Zymomonas mobilis ZMO1124 Two component, sigma54 specific, transcriptional regulator, Fis family

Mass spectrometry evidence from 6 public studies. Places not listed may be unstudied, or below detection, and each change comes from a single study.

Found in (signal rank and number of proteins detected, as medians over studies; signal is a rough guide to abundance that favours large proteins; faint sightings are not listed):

  cultured cells; #300 of 1500 (6 studies, 270 to 360)

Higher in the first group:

  cellobiose-adapted growth vs glucose growth [cell pellets of Zymomonas mobilis ZM4 expressing Caulobacter crescentus glycosyl hydrolase GH3]: 1.5× (n=3)
  cellobiose-adapted growth vs glucose growth [extracellular fraction (culture supernatant) of Zymomonas mobilis ZM4 expressing Caulobacter crescentus glycosyl hydrolase GH3]: 2.3× (n=3)
  sucrose-adapted growth vs glucose growth [extracellular fraction (culture supernatant) of Zymomonas mobilis ZM4 expressing Caulobacter crescentus glycosyl hydrolase GH3]: 1.8× (n=3)
  aerobic vs anaerobic growth, rich medium, growth phase [Zymomonas mobilis ZM4 cells grown in rich medium with glucose]: 1.6× (n=3)
  aerobic vs anaerobic growth, rich medium, stationary phase [Zymomonas mobilis ZM4 cells grown in rich medium with glucose]: 1.8× (n=3)